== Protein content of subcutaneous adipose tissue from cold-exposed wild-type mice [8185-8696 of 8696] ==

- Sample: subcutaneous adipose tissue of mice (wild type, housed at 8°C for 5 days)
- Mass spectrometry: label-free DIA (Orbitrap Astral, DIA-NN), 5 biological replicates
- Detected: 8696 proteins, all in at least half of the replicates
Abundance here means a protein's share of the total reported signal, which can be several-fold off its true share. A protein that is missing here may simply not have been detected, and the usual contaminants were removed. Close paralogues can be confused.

- Rad54l2 — 0.041 ppm
- Gle1 — 0.041 ppm
- Prim2 — 0.041 ppm, seen in 3 of 5
- Taf10 — 0.041 ppm, seen in 4 of 5
- Epsti1 — 0.041 ppm, seen in 4 of 5
- Parp2 — 0.041 ppm, seen in 4 of 5
- Mettl25 — 0.041 ppm, seen in 4 of 5
- Anks3 — 0.041 ppm, seen in 3 of 5
- Robo1 — 0.041 ppm
- Mpnd — 0.041 ppm
- Samd1 — 0.041 ppm, seen in 4 of 5
- Taf6l — 0.04 ppm
- Msmo1 — 0.04 ppm, seen in 4 of 5
- Dffb — 0.04 ppm
- Tsen15 — 0.04 ppm
- Borcs8 — 0.04 ppm
- Tnfsf10 — 0.039 ppm
- Hmgcr — 0.039 ppm, seen in 4 of 5
- Fam53b — 0.039 ppm, seen in 4 of 5
- Rab42 — 0.039 ppm
- Sfxn4 — 0.039 ppm, seen in 4 of 5
- Cd72 — 0.039 ppm, seen in 4 of 5
- Nus1 — 0.039 ppm, seen in 3 of 5
- Ig kappa chain V-III region PC 6308 (P01667) — 0.039 ppm, seen in 4 of 5
- Ficd — 0.039 ppm
- Fam117a — 0.038 ppm
- Riok2 — 0.038 ppm
- Det1 — 0.038 ppm
- Tyw3 — 0.038 ppm, seen in 4 of 5
- Cyp3a25 — 0.038 ppm, seen in 3 of 5
- Rrn3 — 0.038 ppm
- Ccdc86 — 0.038 ppm, seen in 4 of 5
- Adra1a — 0.038 ppm
- Lysmd3 — 0.038 ppm, seen in 3 of 5
- Mbd1 — 0.038 ppm
- Ncapd3 — 0.037 ppm, seen in 3 of 5
- Kctd6 — 0.037 ppm
- Stard8 — 0.037 ppm
- Ggnbp2 — 0.037 ppm
- Gtf2h1 — 0.037 ppm
- Atg4a — 0.037 ppm
- Ntn4 — 0.037 ppm
- Chka — 0.037 ppm, seen in 4 of 5
- Pbx2 — 0.037 ppm
- Dennd2a — 0.037 ppm
- Bud23 — 0.036 ppm
- Cerk — 0.036 ppm, seen in 4 of 5
- Fgr — 0.036 ppm, seen in 3 of 5
- Med25 — 0.036 ppm
- Kdm8 — 0.035 ppm
- Klhdc9 — 0.035 ppm
- Ggta1 — 0.035 ppm
- Fads6 — 0.035 ppm
- Rbm43 — 0.035 ppm, seen in 4 of 5
- Wdcp — 0.035 ppm
- Josd2 — 0.035 ppm
- Slc26a6 — 0.035 ppm, seen in 3 of 5
- Mbtd1 — 0.035 ppm
- Adig — 0.035 ppm, seen in 4 of 5
- Rassf4 — 0.034 ppm
- Orc3 — 0.034 ppm
- St3gal3 — 0.034 ppm, seen in 4 of 5
- Slc38a9 — 0.034 ppm
- Mad2l1bp — 0.034 ppm, seen in 3 of 5
- Parp16 — 0.034 ppm
- Zfyve28 — 0.034 ppm, seen in 3 of 5
- Map3k1 — 0.034 ppm
- Mrgbp — 0.034 ppm, seen in 4 of 5
- Fpgt — 0.034 ppm
- Tpbg — 0.034 ppm, seen in 3 of 5
- Rpap2 — 0.034 ppm
- Nt5c1a — 0.034 ppm
- Agap2 — 0.034 ppm, seen in 4 of 5
- Trmt10a — 0.033 ppm
- Grk3 — 0.033 ppm, seen in 4 of 5
- Cdyl — 0.033 ppm
- Pard3b — 0.033 ppm
- S1pr2 — 0.033 ppm, seen in 4 of 5
- Mapk6 — 0.033 ppm, seen in 3 of 5
- Setd1b — 0.033 ppm
- Chst11 — 0.033 ppm, seen in 4 of 5
- Ube2b — 0.032 ppm, seen in 3 of 5
- Tcf3 — 0.032 ppm, seen in 4 of 5
- Prmt6 — 0.032 ppm
- Rbmx2 — 0.032 ppm
- Fam168a — 0.032 ppm, seen in 4 of 5
- Ino80 — 0.032 ppm
- Fdx2 — 0.032 ppm
- Lancl3 — 0.031 ppm, seen in 4 of 5
- Gmcl1 — 0.031 ppm, seen in 4 of 5
- Lamc3 — 0.031 ppm
- Tbc1d14 — 0.031 ppm, seen in 4 of 5
- Kank4 — 0.031 ppm
- Ltv1 — 0.031 ppm
- Rpf1 — 0.031 ppm
- Zrsr2-ps1 — 0.03 ppm, seen in 3 of 5
- Klhdc3 — 0.03 ppm
- Gemin6 — 0.03 ppm, seen in 3 of 5
- St6galnac4 — 0.03 ppm, seen in 4 of 5
- Grpel2 — 0.03 ppm, seen in 3 of 5
- Nfam1 — 0.029 ppm, seen in 4 of 5
- Tat — 0.029 ppm, seen in 3 of 5
- Pde10a — 0.029 ppm, seen in 4 of 5
- Actr6 — 0.029 ppm
- Atrnl1 — 0.029 ppm
- Cd86 — 0.029 ppm, seen in 4 of 5
- Ecscr — 0.029 ppm, seen in 3 of 5
- Tspyl1 — 0.029 ppm
- Ogg1 — 0.029 ppm
- Zbp1 — 0.029 ppm
- Trim27 — 0.029 ppm, seen in 4 of 5
- Tcf12 — 0.029 ppm
- Efnb2 — 0.028 ppm, seen in 4 of 5
- Anks6 — 0.028 ppm
- Itprip — 0.028 ppm, seen in 4 of 5
- Nek8 — 0.028 ppm
- Ackr3 — 0.028 ppm, seen in 4 of 5
- Hhat — 0.028 ppm
- Rsbn1 — 0.028 ppm, seen in 4 of 5
- Ndfip1 — 0.028 ppm
- Slc22a5 — 0.028 ppm
- Zzz3 — 0.028 ppm
- Phf21a — 0.028 ppm
- Abcb11 — 0.028 ppm, seen in 4 of 5
- Scd4 — 0.027 ppm, seen in 4 of 5
- Tmem100 — 0.027 ppm
- Eps8l1 — 0.027 ppm, seen in 4 of 5
- Ebag9 — 0.027 ppm
- Ugcg — 0.027 ppm
- Rnf130 — 0.027 ppm
- Nsmce2 — 0.027 ppm
- Pxdc1 — 0.027 ppm
- Mcrs1 — 0.027 ppm
- Sema3f — 0.027 ppm
- Cetn3 — 0.027 ppm
- Mfsd9 — 0.027 ppm
- Eapp — 0.026 ppm
- Pyroxd2 — 0.026 ppm, seen in 4 of 5
- Lipf — 0.026 ppm, seen in 4 of 5
- Asb1 — 0.026 ppm
- Tcf15 — 0.026 ppm
- Marf1 — 0.026 ppm
- Mrtfa — 0.026 ppm
- Brd9 — 0.026 ppm
- Slc25a29 — 0.026 ppm, seen in 3 of 5
- Tmem67 — 0.026 ppm, seen in 4 of 5
- Kcnj15 — 0.026 ppm, seen in 4 of 5
- Ogfrl1 — 0.026 ppm, seen in 3 of 5
- Gdpd5 — 0.026 ppm, seen in 4 of 5
- Kif7 — 0.026 ppm
- Prickle3 — 0.026 ppm
- Map7d2 — 0.026 ppm, seen in 3 of 5
- Wasf1 — 0.026 ppm
- Uncharacterized protein C3orf38 homolog (Q3TTL0) — 0.026 ppm
- Crebrf — 0.026 ppm
- Haus3 — 0.026 ppm
- Stoml1 — 0.025 ppm
- St3gal4 — 0.025 ppm
- Abhd17c — 0.025 ppm
- Itgbl1 — 0.025 ppm, seen in 4 of 5
- Slc30a4 — 0.025 ppm
- Rarg — 0.025 ppm, seen in 4 of 5
- Rnf13 — 0.025 ppm
- Cdk5rap2 — 0.025 ppm
- Arel1 — 0.024 ppm
- Tctn1 — 0.024 ppm, seen in 3 of 5
- Srfbp1 — 0.024 ppm
- Jpt1 — 0.024 ppm, seen in 4 of 5
- Gpbp1 — 0.024 ppm, seen in 3 of 5
- Gid8 — 0.024 ppm
- Frmd6 — 0.024 ppm
- Nhsl1 — 0.024 ppm, seen in 3 of 5
- Pabir1 — 0.024 ppm
- Frs2 — 0.023 ppm
- Mpg — 0.023 ppm
- Rrm2 — 0.023 ppm, seen in 3 of 5
- Tinf2 — 0.023 ppm
- Chst7 — 0.023 ppm, seen in 3 of 5
- Kdm2b — 0.023 ppm, seen in 3 of 5
- Fiz1 — 0.023 ppm
- Rundc1 — 0.023 ppm
- Fastk — 0.023 ppm, seen in 3 of 5
- Nsa2 — 0.023 ppm
- Runx2 — 0.023 ppm, seen in 3 of 5
- Plpp2 — 0.022 ppm
- Mmrn1 — 0.022 ppm, seen in 4 of 5
- Ddb2 — 0.022 ppm, seen in 4 of 5
- Nfatc2ip — 0.022 ppm
- Ift56 — 0.022 ppm, seen in 4 of 5
- Vps37b — 0.022 ppm
- Ccdc85a — 0.022 ppm, seen in 4 of 5
- Adamts1 — 0.022 ppm, seen in 4 of 5
- Sphk1 — 0.022 ppm, seen in 4 of 5
- Lats2 — 0.022 ppm, seen in 4 of 5
- B9d1 — 0.022 ppm, seen in 3 of 5
- Znf629 — 0.022 ppm, seen in 4 of 5
- Cdr2l — 0.022 ppm
- Slc6a9 — 0.022 ppm, seen in 4 of 5
- Brd7 — 0.022 ppm, seen in 4 of 5
- Smim7 — 0.022 ppm
- Pcdh19 — 0.022 ppm
- L3mbtl2 — 0.022 ppm, seen in 3 of 5
- Rusc1 — 0.022 ppm
- Chek2 — 0.022 ppm
- B3gnt3 — 0.022 ppm
- Angpt2 — 0.022 ppm
- Ahr — 0.021 ppm
- Fbn2 — 0.021 ppm
- Igf1 — 0.021 ppm, seen in 3 of 5
- Ccndbp1 — 0.021 ppm, seen in 4 of 5
- Klhl18 — 0.021 ppm
- Slc25a30 — 0.021 ppm, seen in 4 of 5
- Scn1b — 0.021 ppm
- Maff — 0.021 ppm
- Arid5b — 0.021 ppm, seen in 4 of 5
- Cwc25 — 0.021 ppm, seen in 3 of 5
- Frmd4b — 0.021 ppm
- Ccn2 — 0.02 ppm
- Ust — 0.02 ppm
- Znf672 — 0.02 ppm, seen in 3 of 5
- Neu3 — 0.02 ppm, seen in 3 of 5
- Prdm10 — 0.02 ppm
- Oscp1 — 0.02 ppm
- Akirin2 — 0.02 ppm
- Rgs12 — 0.02 ppm
- Apbb1 — 0.02 ppm
- Dck — 0.02 ppm, seen in 3 of 5
- Pias2 — 0.02 ppm
- Zdhhc18 — 0.02 ppm
- Rasd1 — 0.02 ppm
- Cinp — 0.02 ppm, seen in 3 of 5
- Usp2 — 0.02 ppm, seen in 4 of 5
- Etv3 — 0.02 ppm
- Rrp7a — 0.02 ppm
- Dus4l — 0.02 ppm
- Nek3 — 0.02 ppm
- Ccm2l — 0.019 ppm, seen in 4 of 5
- Mef2a — 0.019 ppm
- Lsamp — 0.019 ppm, seen in 3 of 5
- Tmem50a — 0.019 ppm
- Srgap1 — 0.019 ppm
- Atf6 — 0.019 ppm, seen in 3 of 5
- Siah1a — 0.019 ppm
- Ddx55 — 0.019 ppm, seen in 4 of 5
- Bcl6 — 0.019 ppm
- Grcc10 — 0.019 ppm, seen in 4 of 5
- Hbp1 — 0.019 ppm
- Nrde2 — 0.019 ppm
- Mstn — 0.019 ppm
- Pbx1 — 0.019 ppm
- Mb21d2 — 0.019 ppm
- Med13 — 0.019 ppm
- Snx25 — 0.019 ppm
- Aff4 — 0.019 ppm, seen in 3 of 5
- Ccnl1 — 0.019 ppm, seen in 4 of 5
- Tada3 — 0.019 ppm, seen in 4 of 5
- Fv1 — 0.019 ppm
- Gnb1l — 0.019 ppm, seen in 3 of 5
- Rnf34 — 0.018 ppm, seen in 4 of 5
- Lin54 — 0.018 ppm
- Tepsin — 0.018 ppm
- Fbxl3 — 0.018 ppm
- Kdm5b — 0.018 ppm, seen in 4 of 5
- Brd8 — 0.018 ppm
- Tsku — 0.018 ppm, seen in 4 of 5
- Ccdc117 — 0.018 ppm, seen in 3 of 5
- Ino80b — 0.018 ppm, seen in 3 of 5
- Klhl12 — 0.018 ppm
- Kdm1b — 0.018 ppm
- Plekhh2 — 0.018 ppm, seen in 4 of 5
- Kansl1 — 0.018 ppm
- Tmem132a — 0.018 ppm, seen in 4 of 5
- Itpripl1 — 0.017 ppm, seen in 3 of 5
- Zcchc2 — 0.017 ppm, seen in 3 of 5
- Ddx54 — 0.017 ppm
- Fam43a — 0.017 ppm, seen in 4 of 5
- Cfap298 — 0.017 ppm
- Cldn3 — 0.017 ppm
- Pkp1 — 0.017 ppm
- Dlg2 — 0.017 ppm, seen in 3 of 5
- Klhl36 — 0.017 ppm, seen in 4 of 5
- Msh3 — 0.017 ppm
- Serpinb5 — 0.017 ppm, seen in 4 of 5
- Ark2n — 0.017 ppm, seen in 3 of 5
- Ccdc88b — 0.017 ppm
- Rin1 — 0.017 ppm, seen in 4 of 5
- Acd — 0.017 ppm, seen in 3 of 5
- Igfbp2 — 0.017 ppm
- Epha4 — 0.017 ppm, seen in 4 of 5
- Cyth2 — 0.016 ppm, seen in 3 of 5
- Znf280d — 0.016 ppm
- Nsd3 — 0.016 ppm, seen in 4 of 5
- Arsg — 0.016 ppm
- Foxo3 — 0.016 ppm
- Ccn1 — 0.016 ppm, seen in 3 of 5
- Plxna3 — 0.016 ppm, seen in 4 of 5
- Pot1 — 0.015 ppm
- Map9 — 0.015 ppm
- Jade2 — 0.015 ppm
- Zc3h12c — 0.015 ppm, seen in 3 of 5
- Yeats2 — 0.015 ppm
- Anapc11 — 0.015 ppm, seen in 4 of 5
- Ston2 — 0.015 ppm, seen in 4 of 5
- Nudt22 — 0.015 ppm
- Wbp4 — 0.015 ppm
- Adcyap1r1 — 0.015 ppm, seen in 3 of 5
- Sfn — 0.015 ppm
- Plekhg2 — 0.015 ppm
- Ing3 — 0.015 ppm, seen in 3 of 5
- Smn1 — 0.015 ppm
- Cnnm4 — 0.015 ppm
- Atp10a — 0.014 ppm
- Stap2 — 0.014 ppm
- Gna15 — 0.014 ppm, seen in 4 of 5
- Senp6 — 0.014 ppm
- Aste1 — 0.014 ppm
- Prpf40b — 0.014 ppm, seen in 4 of 5
- Slc7a7 — 0.014 ppm, seen in 3 of 5
- Tti1 — 0.014 ppm
- Ror2 — 0.014 ppm, seen in 3 of 5
- Traf3ip2 — 0.014 ppm, seen in 4 of 5
- Trim36 — 0.014 ppm
- Ugt8 — 0.014 ppm, seen in 3 of 5
- Irf8 — 0.014 ppm
- Tnfrsf14 — 0.014 ppm, seen in 4 of 5
- Rpgr — 0.014 ppm, seen in 4 of 5
- Klhl20 — 0.014 ppm
- Sh3rf1 — 0.014 ppm
- Gem — 0.014 ppm, seen in 4 of 5
- N4bp3 — 0.013 ppm, seen in 4 of 5
- Rlim — 0.013 ppm
- Syt7 — 0.013 ppm, seen in 4 of 5
- Cbx4 — 0.013 ppm
- Rnaseh1 — 0.013 ppm
- Lysmd2 — 0.013 ppm, seen in 4 of 5
- Klhdc10 — 0.013 ppm
- Tnrc18 — 0.013 ppm, seen in 3 of 5
- Trim13 — 0.013 ppm, seen in 4 of 5
- Mplkip — 0.013 ppm, seen in 4 of 5
- Znf451 — 0.013 ppm, seen in 4 of 5
- Ndst2 — 0.013 ppm
- Tmc6 — 0.013 ppm
- Rad51d — 0.013 ppm, seen in 4 of 5
- Jun — 0.013 ppm, seen in 4 of 5
- Mdk — 0.013 ppm, seen in 4 of 5
- Ubxn2a — 0.013 ppm
- Endov — 0.012 ppm
- Znf687 — 0.012 ppm
- Dhx33 — 0.012 ppm
- Emcn — 0.012 ppm, seen in 4 of 5
- Fbxo10 — 0.012 ppm, seen in 4 of 5
- Rsrc1 — 0.012 ppm, seen in 3 of 5
- Fosl2 — 0.012 ppm
- Jade3 — 0.012 ppm
- UPF0711 protein C18orf21 homolog (Q5XFZ0) — 0.012 ppm, seen in 4 of 5
- Sema3g — 0.012 ppm
- Sesn3 — 0.012 ppm
- Tmem134 — 0.012 ppm, seen in 4 of 5
- Ptpdc1 — 0.012 ppm
- Tfpi — 0.012 ppm, seen in 4 of 5
- Napb — 0.012 ppm, seen in 4 of 5
- Pnliprp1 — 0.011 ppm, seen in 3 of 5
- Inhbb — 0.011 ppm
- Rif1 — 0.011 ppm
- Ankrd49 — 0.011 ppm, seen in 3 of 5
- Gja5 — 0.011 ppm, seen in 4 of 5
- Suz12 — 0.011 ppm, seen in 4 of 5
- Lrrc8b — 0.011 ppm, seen in 4 of 5
- Emsy — 0.011 ppm
- Cc2d2a — 0.011 ppm, seen in 3 of 5
- Pkn3 — 0.011 ppm, seen in 4 of 5
- Ddx31 — 0.011 ppm, seen in 4 of 5
- Irf4 — 0.011 ppm
- Pex5l — 0.011 ppm, seen in 3 of 5
- Lin9 — 0.011 ppm, seen in 4 of 5
- Rftn2 — 0.01 ppm
- Phf12 — 0.01 ppm
- Cep164 — 0.01 ppm, seen in 3 of 5
- Adgra2 — 0.01 ppm
- Kifc1 — 0.01 ppm, seen in 3 of 5
- Trpm4 — 0.01 ppm
- Rfxap — 0.01 ppm
- Ccdc126 — 0.01 ppm
- Fam13c — 0.01 ppm
- Sgsm3 — 0.01 ppm, seen in 3 of 5
- Colec11 — 0.01 ppm, seen in 4 of 5
- Atf6b — 0.01 ppm
- Wdr76 — 0.01 ppm
- Zbtb4 — 0.0099 ppm, seen in 4 of 5
- Syt2 — 0.0099 ppm, seen in 3 of 5
- Adamts12 — 0.0098 ppm, seen in 4 of 5
- Tmem47 — 0.0098 ppm, seen in 4 of 5
- Ezh1 — 0.0097 ppm, seen in 4 of 5
- Nfasc — 0.0097 ppm, seen in 3 of 5
- Setx — 0.0097 ppm
- Atg4d — 0.0096 ppm, seen in 3 of 5
- Rnf220 — 0.0096 ppm
- Slc41a1 — 0.0095 ppm
- Dpf3 — 0.0094 ppm, seen in 4 of 5
- Dennd11 — 0.0094 ppm
- Gdf10 — 0.0094 ppm, seen in 3 of 5
- Hirip3 — 0.0093 ppm, seen in 4 of 5
- Nudt1 — 0.0093 ppm
- Esf1 — 0.0093 ppm, seen in 3 of 5
- Mafb — 0.0092 ppm, seen in 3 of 5
- Entrep1 — 0.0092 ppm
- Ankrd16 — 0.0091 ppm, seen in 4 of 5
- Sgip1 — 0.0091 ppm, seen in 4 of 5
- Kdm3a — 0.009 ppm, seen in 4 of 5
- Zcchc17 — 0.009 ppm, seen in 4 of 5
- Arid4b — 0.0089 ppm, seen in 4 of 5
- Plxnb1 — 0.0089 ppm, seen in 4 of 5
- Nfe2l1 — 0.0088 ppm, seen in 3 of 5
- Arhgap44 — 0.0087 ppm
- Hsd17b6 — 0.0087 ppm, seen in 3 of 5
- Uty — 0.0085 ppm, seen in 4 of 5
- Bag4 — 0.0085 ppm
- Lpcat4 — 0.0083 ppm, seen in 4 of 5
- Proser1 — 0.0082 ppm, seen in 3 of 5
- Rnf6 — 0.0082 ppm, seen in 3 of 5
- Nos2 — 0.0081 ppm, seen in 4 of 5
- Cfap300 — 0.0081 ppm, seen in 4 of 5
- Tmem39b — 0.008 ppm, seen in 4 of 5
- Vps9d1 — 0.0079 ppm, seen in 4 of 5
- Ndrg4 — 0.0079 ppm, seen in 4 of 5
- Pabir2 — 0.0078 ppm, seen in 4 of 5
- Terf2ip — 0.0078 ppm
- UPF0489 protein C5orf22 homolog (Q8BGC1) — 0.0078 ppm, seen in 4 of 5
- Chit1 — 0.0078 ppm, seen in 4 of 5
- Abcg3 — 0.0078 ppm
- Setdb2 — 0.0077 ppm
- Slc45a4 — 0.0077 ppm, seen in 4 of 5
- Sdad1 — 0.0075 ppm, seen in 3 of 5
- Ccdc137 — 0.0075 ppm
- C1qtnf6 — 0.0074 ppm, seen in 3 of 5
- Ccdc85c — 0.0073 ppm
- Nfatc4 — 0.0072 ppm
- Nlgn4l — 0.0072 ppm, seen in 4 of 5
- Ryk — 0.0071 ppm, seen in 3 of 5
- Parvg — 0.007 ppm, seen in 3 of 5
- Hebp2 — 0.007 ppm, seen in 4 of 5
- Hgf — 0.0069 ppm, seen in 4 of 5
- Mfsd6 — 0.0069 ppm, seen in 3 of 5
- Zbtb45 — 0.0065 ppm, seen in 3 of 5
- Ankrd11 — 0.0065 ppm, seen in 4 of 5
- Pcnx1 — 0.0064 ppm
- Kri1 — 0.0064 ppm, seen in 3 of 5
- Pagr1a — 0.0064 ppm
- Wrap73 — 0.0064 ppm, seen in 4 of 5
- Srpx — 0.0062 ppm, seen in 3 of 5
- Cdpf1 — 0.0062 ppm, seen in 3 of 5
- Kat14 — 0.0062 ppm, seen in 4 of 5
- Cebpd — 0.0061 ppm
- Lrch2 — 0.0061 ppm
- Mecom — 0.006 ppm, seen in 3 of 5
- Gstcd — 0.0059 ppm, seen in 3 of 5
- Mgat4a — 0.0059 ppm, seen in 3 of 5
- Msl2 — 0.0058 ppm, seen in 3 of 5
- Nebl — 0.0057 ppm, seen in 3 of 5
- Kdm4b — 0.0057 ppm, seen in 3 of 5
- Ubn2 — 0.0056 ppm, seen in 3 of 5
- Aatk — 0.0055 ppm, seen in 3 of 5
- Grb7 — 0.0055 ppm, seen in 3 of 5
- Entpd7 — 0.0055 ppm, seen in 3 of 5
- Zfp36 — 0.0054 ppm, seen in 3 of 5
- Ncaph2 — 0.0054 ppm, seen in 3 of 5
- Brms1 — 0.0053 ppm, seen in 4 of 5
- Abca5 — 0.0052 ppm
- Gpatch1 — 0.0052 ppm, seen in 3 of 5
- Tfdp1 — 0.0051 ppm, seen in 3 of 5
- Znf263 — 0.0051 ppm, seen in 3 of 5
- Tmem220 — 0.005 ppm
- Fzr1 — 0.005 ppm, seen in 3 of 5
- Znf574 — 0.0049 ppm, seen in 3 of 5
- Dnajb9 — 0.0048 ppm, seen in 3 of 5
- Znf652 — 0.0046 ppm
- Sox17 — 0.0046 ppm
- Tmem35a — 0.0046 ppm, seen in 3 of 5
- Kdm4a — 0.0045 ppm, seen in 4 of 5
- Bicral — 0.0045 ppm, seen in 3 of 5
- Cep68 — 0.0044 ppm, seen in 4 of 5
- Cop1 — 0.0044 ppm, seen in 3 of 5
- Bloc1s2 — 0.0042 ppm, seen in 3 of 5
- Tfpt — 0.0041 ppm, seen in 4 of 5
- Syt15 — 0.004 ppm, seen in 4 of 5
- Angptl3 — 0.004 ppm, seen in 3 of 5
- Cep250 — 0.004 ppm, seen in 3 of 5
- Kctd20 — 0.004 ppm, seen in 4 of 5
- Usp13 — 0.004 ppm, seen in 3 of 5
- Adamtsl1 — 0.0039 ppm, seen in 3 of 5
- Dus1l — 0.0038 ppm, seen in 3 of 5
- Nsun5 — 0.0037 ppm, seen in 3 of 5
- Klf14 — 0.0036 ppm, seen in 3 of 5
- Art4 — 0.0033 ppm, seen in 3 of 5
- Usp11 — 0.0033 ppm, seen in 3 of 5
- Nlrc5 — 0.0031 ppm, seen in 3 of 5
- Raver2 — 0.003 ppm, seen in 3 of 5
- Nthl1 — 0.0029 ppm, seen in 3 of 5
- Ly6h — 0.0027 ppm, seen in 4 of 5
- Tmem231 — 0.0027 ppm, seen in 3 of 5
- Ccnl2 — 0.0027 ppm, seen in 4 of 5
- Snap91 — 0.0023 ppm, seen in 3 of 5
- Med26 — 0.0022 ppm, seen in 3 of 5
- Apobec3 — 0.002 ppm, seen in 3 of 5
- Bbs9 — 0.002 ppm, seen in 3 of 5
- Plpp7 — 0.0019 ppm, seen in 3 of 5
- Kmt2b — 0.0017 ppm, seen in 3 of 5
- Fhod3 — 0.0017 ppm, seen in 3 of 5
- Mettl18 — 0.0014 ppm, seen in 3 of 5
- Ice2 — 0.0014 ppm, seen in 3 of 5
- Ndfip2 — 0.0012 ppm, seen in 3 of 5
- Gon4l — 0.00075 ppm, seen in 3 of 5